== Pabpc1l2b, Poly(A) binding protein, cytoplasmic 1-like 2A, Rattus norvegicus ==

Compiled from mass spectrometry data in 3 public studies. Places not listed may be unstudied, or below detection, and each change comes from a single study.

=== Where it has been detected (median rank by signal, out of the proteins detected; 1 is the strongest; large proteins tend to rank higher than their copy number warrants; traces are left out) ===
cerebellar white matter | rank 490 of 4900 (1 study)
cerebellum molecular layer | rank 620 of 5100 (1 study)
INS-1E cells | rank 1300 of 10000 (1 study)
spinal cord | rank 3900 of 7100 (1 study)

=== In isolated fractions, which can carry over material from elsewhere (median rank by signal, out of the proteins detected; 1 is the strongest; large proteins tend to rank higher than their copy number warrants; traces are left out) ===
INS-1E cells, nucleus | rank 1100 of 9300 (1 study)
INS-1E cells, cytoplasm | rank 1100 of 6800 (1 study)
INS-1E cells, membranes | rank 1600 of 9300 (1 study)

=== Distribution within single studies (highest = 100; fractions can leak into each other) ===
fractions of INS-1E cells: nucleus 100, cytoplasm 78, whole 51, membranes 43

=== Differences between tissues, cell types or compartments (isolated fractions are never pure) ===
nucleus vs total lysate — Rattus norvegicus INS-1E cells — 1.8x higher (n=3)